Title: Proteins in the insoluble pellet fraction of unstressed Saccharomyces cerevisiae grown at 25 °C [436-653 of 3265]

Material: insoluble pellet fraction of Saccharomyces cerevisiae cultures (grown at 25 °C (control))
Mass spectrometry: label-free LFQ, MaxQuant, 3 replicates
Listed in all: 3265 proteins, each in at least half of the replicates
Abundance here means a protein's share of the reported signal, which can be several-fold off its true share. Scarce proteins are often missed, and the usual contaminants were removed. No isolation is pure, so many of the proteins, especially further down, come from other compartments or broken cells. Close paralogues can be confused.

Acetyl-CoA acetyltransferase (ERG10): 300 ppm, known location: cytoplasm and cytosol; Phenylalanine--tRNA ligase beta subunit (FRS1): 300 ppm, known location: cytoplasm; Threonine synthase (THR4): 300 ppm; Hexokinase-1 (HXK1): 300 ppm; Probable alpha-1,6-mannosyltransferase MNN11 (MNN11): 290 ppm, known location: Golgi; DNA-directed RNA polymerase I subunit RPA49 (RPA49): 290 ppm, known location: nucleus and nucleolus; Eukaryotic translation initiation factor 2 subunit beta (SUI3): 290 ppm, known location: cytoplasm and cytosol; V-type proton ATPase subunit E (VMA4): 290 ppm, known location: vacuole; Ribosome biogenesis protein ERB1 (ERB1): 290 ppm, known location: nucleus and nucleolus; Reduced viability upon starvation protein 167 (RVS167): 290 ppm, known location: cytoplasm and cytoskeleton; High-affinity glucose transporter HXT2 (HXT2): 290 ppm, known location: membrane; Importin subunit alpha (SRP1): 280 ppm, known location: cytoplasm and perinuclear region; 1,3-beta-glucanosyltransferase GAS5 (GAS5): 280 ppm, known location: secreted and cell wall; Trehalose synthase complex regulatory subunit TSL1 (TSL1): 280 ppm, known location: cytoplasm; H/ACA ribonucleoprotein complex subunit GAR1 (GAR1): 280 ppm, known location: nucleus and nucleolus; Minichromosome maintenance protein 5 (MCM5): 280 ppm, known location: nucleus; Eukaryotic translation initiation factor 6 (TIF6): 280 ppm, known location: cytoplasm and nucleus; Iron transport multicopper oxidase FET3 (FET3): 280 ppm, known location: cell membrane; Beta-glucan synthesis-associated protein KRE6 (KRE6): 280 ppm, known location: Golgi; Ubiquitin-activating enzyme E1 1 (UBA1): 280 ppm, known location: cytoplasm and nucleus; Peptidyl-prolyl cis-trans isomerase CPR6 (CPR6): 280 ppm, known location: cytoplasm; Endoplasmic oxidoreductin-1 (ERO1): 280 ppm, known location: endoplasmic reticulum; DNA topoisomerase 2 (TOP2): 280 ppm, known location: nucleus; Proteasome subunit alpha type-3 (PRE9): 280 ppm, known location: cytoplasm and nucleus; Proteasome-interacting protein CIC1 (CIC1): 280 ppm, known location: nucleus and nucleolus; Probable mannosyltransferase KTR3 (KTR3): 280 ppm, known location: membrane; Serine palmitoyltransferase 1 (LCB1): 280 ppm, known location: cytoplasm and endoplasmic reticulum.
Nucleolar complex protein 2 (NOC2): 270 ppm, known location: nucleus and nucleolus; Uncharacterized ABC transporter ATP-binding protein/permease YOL075C (YOL075C): 270 ppm, known location: membrane; Hydroxymethylglutaryl-CoA synthase (ERG13): 270 ppm; Large ribosomal subunit protein uL4B (RPL4B): 270 ppm, known location: cytoplasm and nucleus; Succinate dehydrogenase [ubiquinone] flavoprotein subunit, mitochondrial (SDH1): 270 ppm, known location: mitochondrion; T-complex protein 1 subunit epsilon (CCT5): 270 ppm, known location: cytoplasm; Dihydrolipoyllysine-residue succinyltransferase component of 2-oxoglutarate dehydrogenase complex, mitochondrial (KGD2): 270 ppm, known location: mitochondrion; Histone H4 (HHF1): 270 ppm, known location: nucleus and chromosome; Cofilin (COF1): 270 ppm, known location: cytoplasm and cytoskeleton; Glyceraldehyde-3-phosphate dehydrogenase 1 (TDH1): 270 ppm, known location: cytoplasm; Glycerol-3-phosphate dehydrogenase [NAD(+)] 2, mitochondrial (GPD2): 260 ppm, known location: cytoplasm and mitochondrion; Trehalose synthase complex regulatory subunit TPS3 (TPS3): 260 ppm, known location: cytoplasm; Nucleolar GTP-binding protein 2 (NOG2): 260 ppm, known location: nucleus and nucleolus; Pheromone alpha factor receptor (STE2): 260 ppm, known location: cell membrane; Outer spore wall assembly protein SHE10 (SHE10): 260 ppm, known location: mitochondrion; ATP-dependent rRNA helicase SPB4 (SPB4): 260 ppm, known location: nucleus and nucleolus; Phospho-2-dehydro-3-deoxyheptonate aldolase, tyrosine-inhibited (ARO4): 260 ppm; Mitochondrial import inner membrane translocase subunit TIM44 (TIM44): 260 ppm, known location: mitochondrion; ATP-dependent RNA helicase DRS1 (DRS1): 260 ppm, known location: nucleus and nucleolus; Copper transport protein CTR1 (CTR1): 260 ppm, known location: cell membrane; Actin cytoskeleton-regulatory complex protein PAN1 (PAN1): 260 ppm, known location: cell membrane and endosome membrane; Potassium-activated aldehyde dehydrogenase, mitochondrial (ALD4): 260 ppm, known location: mitochondrion; Ribosome biogenesis protein YTM1 (YTM1): 250 ppm, known location: nucleus and nucleolus; 26S proteasome regulatory subunit 6A (RPT5): 250 ppm, known location: cytoplasm and nucleus; Protein YRO2 (YRO2): 250 ppm, known location: membrane; Ribosome biogenesis protein MAK21 (MAK21): 250 ppm, known location: nucleus and nucleolus; 1-acyl-sn-glycerol-3-phosphate acyltransferase (SLC1): 250 ppm, known location: lipid droplet.
Histidine--tRNA ligase, mitochondrial (HTS1): 250 ppm, known location: cytoplasm and mitochondrion; Ribosome-interacting GTPase 1 (RBG1): 250 ppm, known location: cytoplasm; Large ribosomal subunit protein eL8A (RPL8A): 250 ppm, known location: cytoplasm; Mitochondrial import receptor subunit TOM22 (TOM22): 250 ppm, known location: mitochondrion; ATP synthase subunit 4, mitochondrial (ATP4): 250 ppm, known location: mitochondrion; Mitochondrial outer membrane protein OM45 (OM45): 250 ppm, known location: mitochondrion; Ferrochelatase, mitochondrial (HEM15): 250 ppm, known location: mitochondrion; 60S ribosomal export protein NMD3 (NMD3): 250 ppm, known location: cytoplasm and nucleus; Nucleolar protein 12 (NOP12): 250 ppm, known location: nucleus and nucleolus; Putative ATP-dependent RNA helicase YLR419W (YLR419W): 250 ppm, known location: cytoplasm; Methionine aminopeptidase 2 (MAP2): 250 ppm, known location: cytoplasm; Nucleolar protein 4 (NOP4): 240 ppm, known location: nucleus and nucleolus; Branched-chain-amino-acid aminotransferase, mitochondrial (BAT1): 240 ppm, known location: mitochondrion; Cell division control protein 12 (CDC12): 240 ppm, known location: membrane and bud neck; Protein YOP1 (YOP1): 240 ppm, known location: endoplasmic reticulum and Golgi; Enolase 1 (ENO1): 240 ppm, known location: cytoplasm; Congo red hypersensitive protein 2 (UTR2): 240 ppm, known location: secreted and cell wall; Protein transport protein SEC24 (SEC24): 240 ppm, known location: cytoplasm and cytoplasmic vesicle; Synaptobrevin homolog YKT6 (YKT6): 240 ppm, known location: cell membrane; Small ribosomal subunit protein eS21A (RPS21A): 240 ppm, known location: cytoplasm; RuvB-like protein 2 (RVB2): 240 ppm, known location: nucleus and nucleoplasm; Adenylate kinase (ADK1): 240 ppm, known location: cytoplasm and cytosol; Ran GTPase-activating protein 1 (RNA1): 240 ppm, known location: cytoplasm; E3 ubiquitin-protein ligase RSP5 (RSP5): 240 ppm, known location: cytoplasm and nucleus; Ceramide very long chain fatty acid hydroxylase SCS7 (SCS7): 240 ppm, known location: endoplasmic reticulum; ATP-dependent molecular chaperone HSP82 (HSP82): 230 ppm, known location: cytoplasm; RNA polymerase II degradation factor 1 (DEF1): 230 ppm, known location: cytoplasm and nucleus.
Nuclear protein STH1/NPS1 (STH1): 230 ppm, known location: nucleus; Phosphoglucomutase 1 (PGM1): 230 ppm, known location: cytoplasm; Sphingosine-1-phosphate lyase (DPL1): 230 ppm, known location: endoplasmic reticulum; Serine/threonine-protein phosphatase PP1-2 (GLC7): 230 ppm, known location: cytoplasm and nucleus; Transmembrane 9 superfamily member 1 (EMP70): 230 ppm, known location: endosome membrane and vacuole; Protein SDA1 (SDA1): 230 ppm, known location: nucleus and nucleolus; Cell division control protein 53 (CDC53): 230 ppm, known location: cytoplasm and nucleus; DNA-directed RNA polymerase III subunit RPC1 (RPO31): 230 ppm, known location: nucleus; Homocitrate synthase, cytosolic isozyme (LYS20): 230 ppm, known location: cytoplasm; 26S proteasome regulatory subunit RPN7 (RPN7): 230 ppm, known location: nucleus; Mitochondrial inner membrane i-AAA protease supercomplex subunit YME1 (YME1): 230 ppm, known location: mitochondrion; Signal recognition particle receptor subunit alpha homolog (SRP101): 230 ppm, known location: endoplasmic reticulum; Nucleus-vacuole junction protein 2 (NVJ2): 230 ppm, known location: endoplasmic reticulum and nucleus; ER membrane protein complex subunit 1 (EMC1): 230 ppm, known location: endoplasmic reticulum; Golgi to ER traffic protein 4 (GET4): 220 ppm, known location: cytoplasm; Delta(7)-sterol 5(6)-desaturase ERG3 (ERG3): 220 ppm, known location: endoplasmic reticulum; Ypt/Rab-type GTPase YPT7 (YPT7): 220 ppm, known location: late endosome and vacuole; Protein SSD1 (SSD1): 220 ppm; GTP-binding protein RHO3 (RHO3): 220 ppm, known location: cell membrane; DNA-directed RNA polymerases I and III subunit RPAC1 (RPC40): 220 ppm, known location: nucleus and nucleolus; Mitochondrial distribution and morphology protein 38 (MDM38): 220 ppm, known location: mitochondrion; Periodic tryptophan protein 2 (PWP2): 220 ppm, known location: nucleus and nucleolus; Eisosome protein 1 (EIS1): 220 ppm, known location: cytoplasmic granule and cell membrane; Asparagine synthetase [glutamine-hydrolyzing] 2 (ASN2): 220 ppm; 25S rRNA (cytosine(2870)-C(5))-methyltransferase (NOP2): 220 ppm, known location: nucleus and nucleolus; ATP-dependent RNA helicase DBP10 (DBP10): 220 ppm, known location: nucleus and nucleolus; Enhancer of translation termination 1 (ETT1): 220 ppm, known location: nucleus.
FACT complex subunit POB3 (POB3): 220 ppm, known location: nucleus and chromosome; Thioredoxin reductase 1 (TRR1): 210 ppm, known location: cytoplasm and mitochondrion; 26S proteasome regulatory subunit RPN3 (RPN3): 210 ppm; Oxysterol-binding protein homolog 4 (KES1): 210 ppm, known location: cytoplasm and Golgi; Pumilio homology domain family member 6 (PUF6): 210 ppm, known location: bud tip and nucleus; Actin-related protein 3 (ARP3): 210 ppm, known location: cytoplasm and cytoskeleton; Oligomycin resistance ATP-dependent permease YOR1 (YOR1): 210 ppm, known location: cell membrane; Protein SSO1 (SSO1): 210 ppm, known location: membrane; ADP-ribosylation factor GTPase-activating protein GCS1 (GCS1): 210 ppm, known location: cytoplasm and mitochondrion; ERAD-associated E3 ubiquitin-protein ligase DOA10 (SSM4): 210 ppm, known location: endoplasmic reticulum and nucleus; 26S proteasome regulatory subunit 6B homolog (RPT3): 210 ppm, known location: cytoplasm and nucleus; Large subunit GTPase 1 (LSG1): 210 ppm, known location: cytoplasm; rDNA transcriptional regulator POL5 (POL5): 210 ppm, known location: nucleus and nucleolus; Palmitoyltransferase AKR1 (AKR1): 210 ppm, known location: early endosome membrane and Golgi; Putative aldehyde dehydrogenase-like protein YHR039C (MSC7): 210 ppm, known location: endoplasmic reticulum; Prolyl 3,4-dihydroxylase TPA1 (TPA1): 210 ppm, known location: nucleus; Fatty acid elongase 3 (ELO3): 210 ppm, known location: endoplasmic reticulum; Protein TOM71 (TOM71): 210 ppm, known location: mitochondrion; Ras-like protein 2 (RAS2): 210 ppm, known location: cell membrane; Ribose-phosphate pyrophosphokinase 1 (PRS1): 210 ppm, known location: cytoplasm; ATP synthase subunit 5, mitochondrial (ATP5): 210 ppm, known location: mitochondrion; Citrate synthase, mitochondrial (CIT1): 210 ppm, known location: mitochondrion; Proteasome subunit alpha type-5 (PUP2): 210 ppm, known location: cytoplasm and nucleus; Flavohemoprotein (YHB1): 210 ppm, known location: cytoplasm; Thioredoxin-1 (TRX1): 210 ppm, known location: nucleus and cytoplasm; Histidinol-phosphate aminotransferase (HIS5): 210 ppm; SAGA complex/NuA4 acetyltransferase complex subunit TRA1 (TRA1): 210 ppm, known location: nucleus.
Cytochrome c oxidase subunit 2 (COX2): 210 ppm, known location: mitochondrion; Importin beta SMX1 (SXM1): 210 ppm, known location: cytoplasm and nucleus; Elongator complex protein 1 (IKI3): 210 ppm, known location: cytoplasm and nucleus; Phosphatidylinositol 4-kinase STT4 (STT4): 210 ppm; GTPase-activating protein BEM2/IPL2 (BEM2): 200 ppm; ATPase GET3 (GET3): 200 ppm, known location: cytoplasm and endoplasmic reticulum; Prohibitin-1 (PHB1): 200 ppm, known location: mitochondrion; 26S proteasome regulatory subunit 7 homolog (RPT1): 200 ppm, known location: cytoplasm and nucleus; ER-derived vesicles protein ERV29 (ERV29): 200 ppm, known location: endoplasmic reticulum; S-adenosyl-L-methionine-dependent tRNA 4-demethylwyosine synthase (TYW1): 200 ppm, known location: endoplasmic reticulum; Iron transport multicopper oxidase FET5 (FET5): 200 ppm, known location: cell membrane; Putative mitochondrial cysteine synthase (MCY1): 200 ppm, known location: mitochondrion; Fatty acid elongase 2 (ELO2): 200 ppm, known location: endoplasmic reticulum; Actin-related protein 2 (ARP2): 200 ppm, known location: cytoplasm and cytoskeleton; Probable proteasome subunit alpha type-7 (PRE10): 200 ppm, known location: cytoplasm and nucleus; Ubiquitin carboxyl-terminal hydrolase 3 (UBP3): 200 ppm; Nucleoporin NUP188 (NUP188): 200 ppm, known location: nucleus and nuclear pore complex; Nucleoporin NUP157 (NUP157): 200 ppm, known location: nucleus and nuclear pore complex; Probable electron transfer flavoprotein-ubiquinone oxidoreductase, mitochondrial (CIR2): 190 ppm, known location: mitochondrion; Inosine-5'-monophosphate dehydrogenase 4 (IMD4): 190 ppm, known location: cytoplasm; Vesicular-fusion protein SEC18 (SEC18): 190 ppm, known location: cytoplasm; ATP phosphoribosyltransferase (HIS1): 190 ppm, known location: cytoplasm; ATP synthase subunit H, mitochondrial (ATP14): 190 ppm, known location: mitochondrion; Periodic tryptophan protein 1 (PWP1): 190 ppm; U3 small nucleolar RNA-associated protein 21 (UTP21): 190 ppm, known location: nucleus and nucleolus; Aminopeptidase 2, mitochondrial (APE2): 190 ppm, known location: periplasm and cytoplasm; Farnesyl pyrophosphate synthase (ERG20): 190 ppm.
Nucleoporin NUP170 (NUP170): 190 ppm, known location: nucleus and nuclear pore complex; Hsp90 co-chaperone AHA1 (AHA1): 190 ppm, known location: cytoplasm; rRNA-processing protein EBP2 (EBP2): 190 ppm, known location: nucleus and nucleolus; Cell division control protein 3 (CDC3): 190 ppm, known location: membrane and bud neck; FACT complex subunit SPT16 (SPT16): 190 ppm, known location: nucleus and chromosome; Protein APA1 (APA1): 190 ppm, known location: cytoplasm and nucleus; Aminopeptidase Y (APE3): 190 ppm, known location: vacuole; Glutathione reductase (GLR1): 190 ppm, known location: cytoplasm and nucleus; ER-retained PMA1-suppressing protein 1 (EPS1): 190 ppm, known location: endoplasmic reticulum; Large ribosomal subunit protein eL24B (RPL24B): 190 ppm, known location: cytoplasm; Probable circularly permuted 1,3-beta-glucanase YJL171C (TOH1): 190 ppm, known location: cell membrane; Autophagy-related protein 27 (ATG27): 190 ppm, known location: cytoplasmic vesicle membrane and Golgi; Mitochondrial import receptor subunit TOM20 (TOM20): 190 ppm, known location: mitochondrion; Eukaryotic translation initiation factor eIF-1 (SUI1): 180 ppm; Citrate/oxoglutarate carrier protein (YHM2): 180 ppm, known location: mitochondrion; Intracellular protein transport protein USO1 (USO1): 180 ppm, known location: cytoplasm and cytoskeleton; Pheromone-processing carboxypeptidase KEX1 (KEX1): 180 ppm, known location: Golgi; Myosin tail region-interacting protein MTI1 (BBC1): 180 ppm, known location: cytoplasm and cytoskeleton; Meiotic sister chromatid recombination protein 1 (MSC1): 180 ppm; Actin cytoskeleton-regulatory complex protein SLA1 (SLA1): 180 ppm, known location: nucleus and cell membrane; Aromatic/aminoadipate aminotransferase 1 (ARO8): 180 ppm, known location: cytoplasm; NAD-dependent malic enzyme, mitochondrial (MAE1): 180 ppm, known location: mitochondrion; Phospholipid-transporting ATPase accessory subunit LEM3 (LEM3): 180 ppm, known location: cell membrane; Importin subunit beta-1 (KAP95): 180 ppm, known location: cytoplasm and nucleus; cAMP-dependent protein kinase regulatory subunit (BCY1): 180 ppm, known location: cytoplasm and nucleus; Superkiller protein 3 (SKI3): 180 ppm, known location: cytoplasm and nucleus; Reduced viability upon starvation protein 161 (RVS161): 180 ppm, known location: cytoplasm and cytoskeleton.
DNA-directed RNA polymerase II subunit RPB2 (RPB2): 180 ppm, known location: nucleus; Dolichyl-diphosphooligosaccharide--protein glycosyltransferase subunit SWP1 (SWP1): 180 ppm, known location: endoplasmic reticulum; Low-affinity phosphate transporter PHO91 (PHO91): 180 ppm, known location: vacuole; GPI transamidase component GAA1 (GAA1): 180 ppm, known location: endoplasmic reticulum; Nucleolar complex protein 14 (NOP14): 180 ppm, known location: nucleus and nucleolus; Multiple RNA-binding domain-containing protein 1 (MRD1): 180 ppm, known location: nucleus; NADPH-dependent 1-acyldihydroxyacetone phosphate reductase (AYR1): 180 ppm, known location: lipid droplet and mitochondrion; Ribosome biogenesis protein RLP7 (RLP7): 180 ppm, known location: nucleus and nucleolus; NET1-associated nuclear protein 1 (NAN1): 180 ppm, known location: nucleus and nucleolus; Cap-associated protein CAF20 (CAF20): 180 ppm, known location: cytoplasm; Glucokinase-1 (GLK1): 180 ppm; Actin-binding protein (ABP1): 170 ppm, known location: cytoplasm and cytoskeleton; Essential for maintenance of the cell wall protein 1 (EMW1): 170 ppm, known location: cytoplasm and nucleus; Bifunctional purine biosynthesis protein ADE16 (ADE16): 170 ppm, known location: cytoplasm and cytosol; Homoisocitrate dehydrogenase, mitochondrial (LYS12): 170 ppm, known location: mitochondrion; Nucleolar protein 9 (NOP9): 170 ppm, known location: nucleus and nucleolus; Phosphoserine aminotransferase (SER1): 170 ppm; tRNA threonylcarbamoyladenosine dehydratase 2 (TCD2): 170 ppm, known location: mitochondrion; FK506-binding protein 1 (FPR1): 170 ppm, known location: cytoplasm and mitochondrion; Aldehyde dehydrogenase 5, mitochondrial (ALD5): 170 ppm, known location: mitochondrion; Proteasome component ECM29 (ECM29): 170 ppm, known location: cytoplasm and nucleus; High mobility group protein 1 (HMO1): 170 ppm, known location: nucleus and nucleolus; Acetyl-CoA hydrolase (ACH1): 170 ppm, known location: cytoplasm; Zinc finger chaperone ZPR1 (ZPR1): 170 ppm, known location: cytoplasm and nucleus; ATP synthase subunit d, mitochondrial (ATP7): 170 ppm, known location: mitochondrion; U3 small nucleolar RNA-associated protein 13 (UTP13): 170 ppm, known location: nucleus and nucleolus; Cytochrome b-c1 complex subunit Rieske, mitochondrial (RIP1): 170 ppm, known location: mitochondrion.
Ubiquitin carboxyl-terminal hydrolase 6 (UBP6): 170 ppm; Heterogeneous nuclear rnp K-like protein 2 (HEK2): 170 ppm, known location: cytoplasm and p-body.